# OST3 – Dolichyl-diphosphooligosaccharide--protein glycosyltransferase subunit 3 in Saccharomyces cerevisiae

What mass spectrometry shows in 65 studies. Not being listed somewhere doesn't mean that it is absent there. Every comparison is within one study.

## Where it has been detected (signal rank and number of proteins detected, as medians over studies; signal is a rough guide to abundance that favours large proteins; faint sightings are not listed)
cultured cells; no. 1400 of 3500 (51 studies, middle half 1300 to 1700)

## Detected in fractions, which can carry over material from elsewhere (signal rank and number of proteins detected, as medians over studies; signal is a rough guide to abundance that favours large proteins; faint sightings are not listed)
cultured cells, vacuolar membrane; no. 240 of 2600 (1 study)
cultured cells, ER membranes, Rtn1 immunoisolation; no. 290 of 1600 (1 study)
cultured cells, ER membranes, Elo3 immunoisolation; no. 330 of 2100 (1 study)
cultured cells, vacuoles; no. 470 of 2000 (2 studies, 460 to 480)
cultured cells, 6,000 g pellet; no. 670 of 4000 (1 study)
cultured cells, mitochondria; no. 620 of 2900 (4 studies, 500 to 780)
cultured cells, 3,000 g pellet; no. 750 of 3900 (1 study)
cultured cells, 1,000 g pellet; no. 800 of 3900 (1 study)
cultured cells, 12,000 g pellet; no. 980 of 3600 (1 study)
cultured cells, insoluble fraction; no. 930 of 3200 (1 study)
cultured cells, chromatin; no. 1100 of 4000 (1 study)

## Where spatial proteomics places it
endoplasmic reticulum; yeast cells

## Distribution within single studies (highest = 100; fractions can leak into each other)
fractions of cultured cells: ER membranes, Rtn1 immunoisolation 100, carbonate-washed membranes 18, crude membranes 8, whole 3
fractions of cultured cells: 6,000 g pellet 100, 3,000 g pellet 93, 1,000 g pellet 86, 12,000 g pellet 44, down to 24,000 g pellet 12

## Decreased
Zeocin vs untreated, in wild-type cells, in chromatin fraction of alpha-factor G1-arrested Saccharomyces cerevisiae cells: 1.8× (n=3)
42 °C for 30 min vs 25 °C, control strain, in Saccharomyces cerevisiae anchor-away strain cells: 1.6× (n=3)

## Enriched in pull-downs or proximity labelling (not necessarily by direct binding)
HA-PUB1 WT pull-down vs background control pull-down, in anti-HA pull-downs from Saccharomyces cerevisiae cell lysates: 3.6× (n=5)
His-Hsc82 pull-down vs untagged strain pull-down, in cobalt-affinity pull-downs from UV-irradiated Saccharomyces cerevisiae W303 cells: quantified only in His-Hsc82 WT (n=3)
Phb2-FLAG pull-down vs untagged wild-type control, LDS elution, in anti-FLAG pull-downs from lysed mitochondria of Saccharomyces cerevisiae: 2.8× (n=3)

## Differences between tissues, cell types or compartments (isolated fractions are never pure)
pellet vs supernatant fraction, unstressed, in high-speed sedimentation fractions of cross-linked lysate of Saccharomyces cerevisiae cells expressing Myc-tagged Tpk3: 3.3× higher (n=3)
Elo3-isolated ER membranes vs whole cell lysate, in Saccharomyces cerevisiae cells expressing Elo3 bait grown in SCD complete medium: 34× higher (n=3)
Rtn1-isolated ER membranes vs whole cell lysate, in Saccharomyces cerevisiae cells expressing Rtn1 bait grown in SCD complete medium: 27× higher (n=3)